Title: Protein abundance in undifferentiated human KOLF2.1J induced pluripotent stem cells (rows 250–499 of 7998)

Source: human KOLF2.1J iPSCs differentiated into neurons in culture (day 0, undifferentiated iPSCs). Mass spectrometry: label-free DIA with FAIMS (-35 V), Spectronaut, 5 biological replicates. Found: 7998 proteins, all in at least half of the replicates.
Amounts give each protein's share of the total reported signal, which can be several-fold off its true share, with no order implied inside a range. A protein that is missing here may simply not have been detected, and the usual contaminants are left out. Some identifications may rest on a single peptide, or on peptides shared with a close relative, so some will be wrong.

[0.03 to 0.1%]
ABCE1 (ATP-binding cassette sub-family E member 1); ABCF1 (ATP-binding cassette sub-family F member 1); ACACA (Acetyl-CoA carboxylase 1); ACAT2 (Acetyl-CoA acetyltransferase, cytosolic); ACIN1 (Apoptotic chromatin condensation inducer 1); ACO2 (Aconitate hydratase, mitochondrial); ACOT7 (Cytosolic acyl coenzyme A thioester hydrolase); ACSL3 (Fatty acid CoA ligase Acsl3); ACTN4 (Alpha-actinin-4); ACTR1A (Alpha-centractin); ACTR3 (Actin-related protein 3); AHCY (Adenosylhomocysteinase); ALDH1B1 (Aldehyde dehydrogenase X, mitochondrial); ALDH7A1 (Alpha-aminoadipic semialdehyde dehydrogenase); ALDOC (Fructose-bisphosphate aldolase C); ALYREF (THO complex subunit 4); AP2B1 (AP-2 complex subunit beta); API5 (Apoptosis inhibitor 5); APOE (Apolipoprotein E); APRT (Adenine phosphoribosyltransferase); ARF3/ARF1 (ADP-ribosylation factor 3); ARHGDIA (Rho GDP-dissociation inhibitor 1); ASNS (Asparagine synthetase [glutamine-hydrolyzing]); ATP1A1 (Sodium/potassium-transporting ATPase subunit alpha-1); ATP1A3 (Sodium/potassium-transporting ATPase subunit alpha-3).
ATP5MF-PTCD1 (Pentatricopeptide repeat-containing protein 1, mitochondrial); ATP5MG (ATP synthase F(0) complex subunit g, mitochondrial); ATXN2L (Ataxin-2-like protein); BSG (Basigin); BUB3 (Mitotic checkpoint protein BUB3); CAD (Multifunctional protein CAD); CALU (Calumenin); CAPZA1 (F-actin-capping protein subunit alpha-1); CARS1 (Cysteine--tRNA ligase, cytoplasmic); CBR1 (Carbonyl reductase [NADPH] 1); CCAR2 (Cell cycle and apoptosis regulator protein 2); CCT7 (T-complex protein 1 subunit eta); CDC42 (Cell division control protein 42 homolog); CHORDC1 (Cysteine and histidine-rich domain-containing protein 1); CHRNB2 (Neuronal acetylcholine receptor subunit beta-2); CIRBP (Cold-inducible RNA-binding protein); CKB (Creatine kinase B-type); CKMT1A (Creatine kinase U-type, mitochondrial); CLIC1 (Chloride intracellular channel protein 1); CLIC4 (Chloride intracellular channel protein 4); CLNS1A (Methylosome subunit pICln); CNDP2 (Cytosolic non-specific dipeptidase); CNN2 (Calponin-2); CNOT1 (CCR4-NOT transcription complex subunit 1); CSDE1 (Cold shock domain-containing protein E1).
CSE1L (Exportin-2); CSNK2B (Casein kinase II subunit beta); CTNNA1 (Catenin alpha-1); CTPS1 (CTP synthase 1); CTSD (Cathepsin D); CTTN (Src substrate cortactin); DAD1 (Dolichyl-diphosphooligosaccharide--protein glycosyltransferase subunit DAD1); DAZAP1 (DAZ-associated protein 1); DDX46 (Probable ATP-dependent RNA helicase DDX46); DEK (Protein DEK); DHCR24 (Delta(24)-sterol reductase); DNAJC7 (DnaJ homolog subfamily C member 7); DNMT3A (DNA (cytosine-5)-methyltransferase 3A); DNMT3B (DNA (cytosine-5)-methyltransferase 3B); DUT (Deoxyuridine 5'-triphosphate nucleotidohydrolase, mitochondrial); ECHS1 (Enoyl-CoA hydratase, mitochondrial); EDF1 (Endothelial differentiation-related factor 1); EEF1A1 (Elongation factor 1-alpha 1); EFTUD2 (116 kDa U5 small nuclear ribonucleoprotein component); EIF2S3 (Eukaryotic translation initiation factor 2 subunit 3); EIF3C (Eukaryotic translation initiation factor 3 subunit C); EIF3E (Eukaryotic translation initiation factor 3 subunit E); EIF3G (Eukaryotic translation initiation factor 3 subunit G); EIF3H (Eukaryotic translation initiation factor 3 subunit H); EIF3L (Eukaryotic translation initiation factor 3 subunit L).
EIF4G1 (Eukaryotic translation initiation factor 4 gamma 1); EIF4H (Eukaryotic translation initiation factor 4H); EIF5B (Eukaryotic translation initiation factor 5B); ELAVL1 (ELAV-like protein 1); ESYT1 (Extended synaptotagmin-1); ETF1 (Eukaryotic peptide chain release factor subunit 1); EZR (Ezrin); FARSA (Phenylalanine--tRNA ligase alpha subunit); FBL (rRNA 2'-O-methyltransferase fibrillarin); FLNB (Filamin-B); G6PD (Glucose-6-phosphate 1-dehydrogenase); GARS1 (Glycine--tRNA ligase); GCN1 (Stalled ribosome sensor GCN1); GLUD1 (Glutamate dehydrogenase 1, mitochondrial); GMPS (GMP synthase [glutamine-hydrolyzing]); GNAI2 (Guanine nucleotide-binding protein G(i) subunit alpha-2); H1-2 (Histone H1.2); H3BNC9 (Cytoplasmic polyadenylation element-binding protein 1); HDLBP (Vigilin); HEATR1 (HEAT repeat-containing protein 1); HMGN2/HMGN3 (Non-histone chromosomal protein HMG-17); HNRNPL (Heterogeneous nuclear ribonucleoprotein L); HNRNPR (Heterogeneous nuclear ribonucleoprotein R); HSD17B10 (3-hydroxyacyl-CoA dehydrogenase type-2); HSD17B4 (Peroxisomal multifunctional enzyme type 2).
HSP90AB1 (Heat shock protein HSP 90-beta); HSPH1 (Heat shock protein 105 kDa); IDS (Iduronate 2-sulfatase); IGF2BP2 (Insulin-like growth factor 2 mRNA-binding protein 2); IMPDH2 (Inosine-5'-monophosphate dehydrogenase 2); IPO5 (Importin-5); IQGAP1 (Ras GTPase-activating-like protein IQGAP1); KDM1A (Lysine-specific histone demethylase 1A); KRT18 (Keratin, type I cytoskeletal 18); L1TD1 (LINE-1 type transposase domain-containing protein 1); LAMB1 (Laminin subunit beta-1); LARS1 (Leucine--tRNA ligase, cytoplasmic); LASP1 (LIM and SH3 domain protein 1); LPCAT1 (Lysophosphatidylcholine acyltransferase 1); LRRC47 (Leucine-rich repeat-containing protein 47); LTA4H (Leukotriene A-4 hydrolase); LUC7L3 (Luc7-like protein 3); MACROH2A1 (Core histone macro-H2A.1); MAP4 (Microtubule-associated protein); MARS1 (Methionine--tRNA ligase, cytoplasmic); MCM2 (DNA replication licensing factor MCM2); MCM3 (DNA replication licensing factor MCM3); MCM4 (DNA replication licensing factor MCM4); MCM5 (DNA replication licensing factor MCM5); MCM6 (DNA replication licensing factor MCM6).
MDK (Midkine); MSH2 (DNA mismatch repair protein Msh2); MSH6 (DNA mismatch repair protein Msh6); MTREX (Exosome RNA helicase MTR4); MYH14 (Myosin-14); NAP1L4 (Nucleosome assembly protein 1-like 4); NARS1 (Asparagine--tRNA ligase, cytoplasmic); NES (Nestin); NLN (Neurolysin, mitochondrial); NMT1 (Glycylpeptide N-tetradecanoyltransferase 1); NOMO1 (BOS complex subunit NOMO1); NOP56 (Nucleolar protein 56); NOP58 (Nucleolar protein 58); NPEPPS (Puromycin-sensitive aminopeptidase); NUDC (Nuclear migration protein nudC); NUMA1; NUP93 (Nuclear pore complex protein Nup93); OAT (Ornithine aminotransferase, mitochondrial); PARK7 (Parkinson disease protein 7); PDCD11 (Protein RRP5 homolog); PFAS (Phosphoribosylformylglycinamidine synthase); PGK2 (Phosphoglycerate kinase 2); PNP (Purine nucleoside phosphorylase); PPP1CC (Serine/threonine-protein phosphatase PP1-gamma catalytic subunit); PPP2CA (Serine/threonine-protein phosphatase 2A catalytic subunit alpha isoform).
PPP2R1A (Serine/threonine-protein phosphatase 2A 65 kDa regulatory subunit A alpha isoform); PRDX1 (Peroxiredoxin-1); PRDX6 (Peroxiredoxin-6); PRPF19 (Pre-mRNA-processing factor 19); PRPF8 (Pre-mRNA-processing-splicing factor 8); PRPS1 (Ribose-phosphate pyrophosphokinase 1); PRPSAP2 (Phosphoribosyl pyrophosphate synthase-associated protein 2); PSMA1 (Proteasome subunit alpha type-1); PSMA6 (Proteasome subunit alpha type-6); PSMC1 (26S proteasome regulatory subunit 4); PSMC3 (26S proteasome regulatory subunit 6A); PSMC4 (26S proteasome regulatory subunit 6B); PSMD1 (26S proteasome non-ATPase regulatory subunit 1); PSMD11 (26S proteasome non-ATPase regulatory subunit 11); PSMD2 (26S proteasome non-ATPase regulatory subunit 2); PSMD3 (26S proteasome non-ATPase regulatory subunit 3); PSMD6 (26S proteasome non-ATPase regulatory subunit 6); PYGB (Glycogen phosphorylase, brain form); PYM1 (Partner of Y14 and mago); QARS1 (Glutamine--tRNA ligase); RAB11A/RAB11B (Ras-related protein Rab-11A); RAB5C (Ras-related protein Rab-5C); RAB7A (Ras-related protein Rab-7a); RANGAP1 (Ran GTPase-activating protein 1); RBM14 (RNA-binding protein 14).
RBM39 (RNA-binding protein 39); RCC1 (Regulator of chromosome condensation); RCC2 (Protein RCC2); RPL15 (Large ribosomal subunit protein eL15); RPL21 (Large ribosomal subunit protein eL21); RPL23A (Large ribosomal subunit protein uL23); RPL27A (Large ribosomal subunit protein uL15); RPL32 (Large ribosomal subunit protein eL32); RPL9 (Large ribosomal subunit protein uL6); RPS15 (Small ribosomal subunit protein uS19); RPS20 (Small ribosomal subunit protein uS10); RPS27A (Ubiquitin-ribosomal protein eS31 fusion protein); RSL1D1 (Ribosomal L1 domain-containing protein 1); SAP18 (Histone deacetylase complex subunit SAP18); SARS1 (Serine--tRNA ligase, cytoplasmic); SAXO3 (Stabilizer of axonemal microtubules 3); SEPTIN2 (Septin-2); SEPTIN7 (Septin-7); SEPTIN9 (Septin-9); SERBP1 (SERPINE1 mRNA-binding protein 1); SF1 (Splicing factor 1); SFPQ (Splicing factor, proline- and glutamine-rich); SLC25A13 (Electrogenic aspartate/glutamate antiporter SLC25A13, mitochondrial); SLC25A4/SLC25A6 (ADP/ATP translocase 1); SMARCC2 (SWI/SNF complex subunit SMARCC2).
SMS (Spermine synthase); SND1 (Staphylococcal nuclease domain-containing protein 1); SNRNP200 (U5 small nuclear ribonucleoprotein 200 kDa helicase); SNRPB (Small nuclear ribonucleoprotein-associated proteins B and B'); SNRPD1 (Small nuclear ribonucleoprotein Sm D1); SNU13 (NHP2-like protein 1); SOD1 (Superoxide dismutase [Cu-Zn]); SPCS2 (Signal peptidase complex subunit 2); SPRYD7 (SPRY domain-containing protein 7); SPTAN1 (Spectrin alpha chain, non-erythrocytic 1); SPTBN1 (Spectrin beta chain, non-erythrocytic 1); SRRM2 (Serine/arginine repetitive matrix protein 2); SRRT (Serrate RNA effector molecule homolog); SRSF10 (Serine/arginine-rich splicing factor 10); SSBP1 (Single-stranded DNA-binding protein, mitochondrial); SSR3 (Translocon-associated protein subunit gamma); STRAP (Serine-threonine kinase receptor-associated protein); SUPT16H (FACT complex subunit SPT16); TALDO1 (Transaldolase); TCEA1 (Transcription elongation factor A protein 1); THRAP3 (Thyroid hormone receptor-associated protein 3); TM9SF2 (Transmembrane 9 superfamily member 2); TNPO1 (Transportin-1); TOP2B (DNA topoisomerase 2-beta); TPM1 (Tropomyosin alpha-1 chain).
TPM4 (Tropomyosin alpha-4 chain); TRAP1 (Heat shock protein 75 kDa, mitochondrial); TUBB3 (Tubulin beta-3 chain); U2AF2 (Splicing factor U2AF 65 kDa subunit); U2SURP (U2 snRNP-associated SURP motif-containing protein); UBE2E1 (Ubiquitin-conjugating enzyme E2 E1); UGDH (UDP-glucose 6-dehydrogenase); UMPS (Uridine 5'-monophosphate synthase); UQCRC2 (Cytochrome b-c1 complex subunit 2, mitochondrial); USP10 (Ubiquitin carboxyl-terminal hydrolase 10); USP14 (Ubiquitin carboxyl-terminal hydrolase 14); USP5 (Ubiquitin carboxyl-terminal hydrolase 5); USP7 (Ubiquitin carboxyl-terminal hydrolase 7); VAPA (Vesicle-associated membrane protein-associated protein A); VAT1 (Synaptic vesicle membrane protein VAT-1 homolog); VCL (Vinculin); VDAC1 (Non-selective voltage-gated ion channel VDAC1); WDR1 (WD repeat-containing protein 1); XPO1 (Exportin-1); XPO5 (Exportin-5); XRN2 (5'-3' exoribonuclease 2); YBX3 (Y-box-binding protein 3); YTHDF2 (YTH domain-containing family protein 2); YWHAQ (14-3-3 protein theta); YWHAZ (14-3-3 protein zeta/delta).